# ROHU_017593, Hemoglobin subunit alpha-like protein, Labeo rohita [A0A498NG19]

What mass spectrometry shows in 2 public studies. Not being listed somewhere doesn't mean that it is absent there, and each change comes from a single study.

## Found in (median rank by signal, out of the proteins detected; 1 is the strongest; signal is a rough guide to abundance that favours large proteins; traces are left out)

- kidney (Labeo rohita with Edwardsiella tarda); rank 44 of 660 (1 study)
- kidney; rank 180 of 820 (1 study)
- intestine; rank 420 of 2000 (1 study)